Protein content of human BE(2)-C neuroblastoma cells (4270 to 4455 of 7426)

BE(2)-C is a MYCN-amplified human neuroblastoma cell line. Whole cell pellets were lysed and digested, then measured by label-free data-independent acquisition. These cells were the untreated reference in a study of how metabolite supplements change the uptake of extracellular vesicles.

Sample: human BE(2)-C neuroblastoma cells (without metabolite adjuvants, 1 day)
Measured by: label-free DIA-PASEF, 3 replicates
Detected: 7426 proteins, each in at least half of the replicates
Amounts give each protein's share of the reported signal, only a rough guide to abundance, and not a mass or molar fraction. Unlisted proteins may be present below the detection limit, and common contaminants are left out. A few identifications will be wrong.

4270. SARDH  22 ppm
4271. SLC30A5  22 ppm
4272. SLC41A3  22 ppm
4273. RSPRY1  22 ppm
4274. PLTP  22 ppm
4275. ING5  22 ppm
4276. MEAK7  22 ppm
4277. PNMA1  22 ppm
4278. EHD4  22 ppm
4279. TMEM68  22 ppm
4280. VPS28  22 ppm
4281. GCLC  22 ppm
4282. KBTBD7  22 ppm
4283. POLR3B  22 ppm
4284. TBC1D23  22 ppm
4285. INTS7  22 ppm
4286. TUBGCP5  22 ppm
4287. PTPMT1  22 ppm
4288. COMMD3  21 ppm
4289. CCDC97  21 ppm
4290. MPP1  21 ppm
4291. ELMO2  21 ppm
4292. ARAP1  21 ppm
4293. MTIF3  21 ppm
4294. ALKBH5  21 ppm
4295. POLR3D  21 ppm
4296. TSEN34  21 ppm
4297. FAM136A  21 ppm
4298. TEAD1  21 ppm
4299. TBC1D13  21 ppm
4300. PXYLP1  21 ppm
4301. BMI1  21 ppm
4302. DSCC1  21 ppm
4303. POU2F1  21 ppm
4304. ADPRS  21 ppm
4305. CD2AP  21 ppm
4306. UAP1  21 ppm
4307. USP22  21 ppm
4308. GOLGA3  21 ppm
4309. AFG2B  21 ppm
4310. PTEN  21 ppm
4311. MORC2  21 ppm
4312. INTS13  21 ppm
4313. LTV1  21 ppm
4314. BDH2  21 ppm
4315. NUCKS1  21 ppm
4316. STK38  21 ppm
4317. GTF2H4  21 ppm
4318. STX10  21 ppm
4319. TOP3B  21 ppm
4320. TIGAR  21 ppm
4321. BOLA1  21 ppm
4322. GLCE  21 ppm
4323. THUMPD3  21 ppm
4324. CWC22  21 ppm
4325. OTULIN  21 ppm
4326. FAM32A  21 ppm
4327. TAF6  21 ppm
4328. COG5  21 ppm
4329. TAF12  21 ppm
4330. CMBL  21 ppm
4331. CDK7  21 ppm
4332. SPCS1  21 ppm
4333. CCDC9  21 ppm
4334. NDUFA3  21 ppm
4335. TTC27  21 ppm
4336. NSMCE3  21 ppm
4337. ERCC1  21 ppm
4338. PRKRA  21 ppm
4339. EEA1  21 ppm
4340. CDC37L1  21 ppm
4341. ARID3B  21 ppm
4342. TRAPPC12  21 ppm
4343. BOLA3  21 ppm
4344. TDP2  21 ppm
4345. POLR1H  21 ppm
4346. BCL7C  21 ppm
4347. HNF1B  21 ppm
4348. SH3BGRL2  21 ppm
4349. FMC1  21 ppm
4350. ABRAXAS2  21 ppm
4351. RSRC2  21 ppm
4352. STX16  21 ppm
4353. SH3RF1  21 ppm
4354. CRCP  21 ppm
4355. ACY1  21 ppm
4356. PPWD1  21 ppm
4357. WIPI2  21 ppm
4358. NR2F2  21 ppm
4359. NAV1  21 ppm
4360. ERLEC1  21 ppm
4361. BRD8  21 ppm
4362. WDR6  21 ppm
4363. ISG20L2  21 ppm
4364. STRN  21 ppm
4365. VAMP7  21 ppm
4366. NEDD9  21 ppm
4367. FAH  21 ppm
4368. NT5C1A  21 ppm
4369. TSR2  21 ppm
4370. RPP25L  21 ppm
4371. EML1  21 ppm
4372. MED20  21 ppm
4373. COX14  21 ppm
4374. CDK8  21 ppm
4375. PPM1E  21 ppm
4376. TSPAN3  21 ppm
4377. GPC6  21 ppm
4378. LGALS3  21 ppm
4379. CRACD  21 ppm
4380. ATR  21 ppm
4381. NCAPH2  21 ppm
4382. PARS2  21 ppm
4383. CCNT1  21 ppm
4384. NSG1  21 ppm
4385. MTFMT  21 ppm
4386. UBE2A  21 ppm
4387. IFT122  21 ppm
4388. RBM15B  21 ppm
4389. RAD18  21 ppm
4390. DBI  21 ppm
4391. STX5  21 ppm
4392. POLA2  21 ppm
4393. BUB1B  21 ppm
4394. PDGFRB  21 ppm
4395. ARHGEF12  21 ppm
4396. AKAP9  21 ppm
4397. GET1  21 ppm
4398. SPEN  21 ppm
4399. MIOS  20 ppm
4400. FAM118B  20 ppm
4401. SPECC1L  20 ppm
4402. CLN3  20 ppm
4403. FAM107B  20 ppm
4404. ZNF281  20 ppm
4405. EBF2  20 ppm
4406. CTDNEP1  20 ppm
4407. SFSWAP  20 ppm
4408. CYSTM1  20 ppm
4409. SYNE3  20 ppm
4410. RNGTT  20 ppm
4411. AVL9  20 ppm
4412. FPGS  20 ppm
4413. VEZT  20 ppm
4414. EXOC6  20 ppm
4415. NSUN5  20 ppm
4416. TRIM25  20 ppm
4417. ACAP3  20 ppm
4418. MAN1B1  20 ppm
4419. POFUT2  20 ppm
4420. OS9  20 ppm
4421. RIOK1  20 ppm
4422. TTC28  20 ppm
4423. CGN  20 ppm
4424. PTGR2  20 ppm
4425. MED27  20 ppm
4426. PTK2B  20 ppm
4427. CNOT10  20 ppm
4428. DNTTIP1  20 ppm
4429. PLIN2  20 ppm
4430. CCNB2  20 ppm
4431. CNOT11  20 ppm
4432. MTPN  20 ppm
4433. PSMD10  20 ppm
4434. HSPG2  20 ppm, detected in 2 of 3
4435. USF2  20 ppm
4436. GOLGB1  20 ppm
4437. CST3  20 ppm
4438. HAND2  20 ppm
4439. GLCCI1  20 ppm
4440. GTF2H2C  20 ppm
4441. NEPRO  20 ppm
4442. TRIM26  20 ppm
4443. KMT2A  20 ppm
4444. CBX4  20 ppm
4445. METTL14  20 ppm
4446. SLC25A29  20 ppm
4447. KIF18B  20 ppm
4448. B3GALT6  20 ppm
4449. RFX7  20 ppm
4450. UBE4B  20 ppm
4451. BCL2  20 ppm
4452. GALNT13  20 ppm
4453. USP47  20 ppm
4454. MTR  20 ppm
4455. ATG16L1  20 ppm